CELE_R07H5.8 – Adenosine kinase, Caenorhabditis elegans

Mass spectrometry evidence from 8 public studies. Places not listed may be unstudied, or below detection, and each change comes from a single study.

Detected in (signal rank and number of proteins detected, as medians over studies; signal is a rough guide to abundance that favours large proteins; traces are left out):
- whole body (Caenorhabditis elegans with Salmonella enterica) | rank 34 of 320 (1 study)
- larva | rank 110 of 3300 (1 study)
- whole body | rank 240 of 4900 (4 studies, 45 to 350)
- dauer larva | rank 250 of 3100 (1 study)
- young adult | rank 390 of 3200 (2 studies, 190 to 590)

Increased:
- L3 larvae (exiting dauer) vs dauer larvae [whole daf-2(e1370) mutant Caenorhabditis elegans larvae]: 2.8x (n=3)

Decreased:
- UV-B (60 mJ/cm2, 6 h) vs mock treatment [whole L1 larvae of Caenorhabditis elegans (wild type N2)]: 1.5x (n=5)
- day 15 vs day 1 of adulthood, wild type [whole adult C. elegans worms]: 2x (n=4)
- adult day 12 vs adult day 2, both control RNAi [whole adult Caenorhabditis elegans worms fed E. coli HT115]: 2.6x (n=5)